== Polar metabolites in mouse hippocampus after focused microwave fixation ==

Mice were killed by high-power focused microwave irradiation of the head, which heats the brain and inactivates its enzymes in under a second. The hippocampus was then dissected and frozen, and polar metabolites were extracted, derivatized and measured by gas chromatography–mass spectrometry. This preserves metabolites such as glucose, glycogen and lactate close to their levels in the living brain.

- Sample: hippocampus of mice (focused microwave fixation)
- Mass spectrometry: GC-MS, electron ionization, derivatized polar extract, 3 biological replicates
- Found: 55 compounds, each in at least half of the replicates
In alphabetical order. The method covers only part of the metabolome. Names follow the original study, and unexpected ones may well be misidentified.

- 2-Ketoisocaproic acid
- 2-Oxoglutaric acid
- 3-Phosphoglyceric acid
- Adenine
- Alanine
- AMP
- Aspartic acid
- beta-Alanine
- Cholesterol
- Citric acid
- Creatinine
- Dehydroascorbic acid
- Dihydroxyacetone phosphate
- Fructose
- Fructose 6-phosphate
- Fumaric acid
- GABA
- Galactose
- Glucose
- Glucose 6-phosphate
- Glutamic acid
- Glutamine
- Glycerol 1-phosphate
- Glycine
- Glycogen
- Glycolic acid
- Hypotaurine
- Lactic acid
- Leucine or Isoleucine
- Lysine
- Malic acid
- Methionine
- myo-Inositol
- N-Acetylaspartic acid
- Nicotinamide
- Palmitic acid
- Pantothenic acid
- Phenylalanine
- Phosphoenolpyruvic acid
- Phosphoric acid
- Proline
- Pyrophosphate
- Pyruvic acid
- Ribose
- Ribose 5-phosphate
- Serine
- Sorbitol
- Stearic acid
- Succinic acid
- Taurine
- Threonic acid
- Threonine
- Tryptophan
- Tyrosine
- Valine

The list covers glycolytic and pentose phosphate intermediates, TCA cycle acids and glycogen, as well as the neurotransmitters glutamate and GABA and the neuron-enriched metabolite N-acetylaspartate. Heat fixation may change some labile metabolites, so levels reflect a microwave-fixed state.